# Chlorocebus sabaeus PHF5A – PHD finger protein 5A

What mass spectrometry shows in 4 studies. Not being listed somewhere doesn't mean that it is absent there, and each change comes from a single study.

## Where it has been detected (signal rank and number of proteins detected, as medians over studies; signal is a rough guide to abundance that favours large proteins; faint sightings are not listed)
- COS-7 cells | rank 1300 of 7900 (1 study)
- Vero E6 cells | rank 1200 of 5100 (2 studies)
- Vero E6 cells (Chlorocebus sabaeus with Severe acute respiratory syndrome coronavirus 2) | rank 1300 of 4400 (3 studies, 1000 to 2000)